# Canis lupus OMD, Osteomodulin

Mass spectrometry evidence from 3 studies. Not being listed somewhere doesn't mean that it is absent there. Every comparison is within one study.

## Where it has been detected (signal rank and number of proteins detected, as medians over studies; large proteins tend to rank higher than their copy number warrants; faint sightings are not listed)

bone; no. 47 of 110 (1 study)
cerebrospinal fluid; no. 300 of 1000 (1 study)

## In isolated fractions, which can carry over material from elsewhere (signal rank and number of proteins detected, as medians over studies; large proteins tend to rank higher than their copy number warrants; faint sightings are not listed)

cerebrospinal fluid, SEC fraction 4; no. 220 of 1100 (1 study)
cerebrospinal fluid, extracellular vesicles; no. 290 of 1300 (1 study)

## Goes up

albumin-depleted serum of dogs with precursor-targeted immune-mediated anemia; after splenectomy vs before splenectomy: 7.1× (n=4)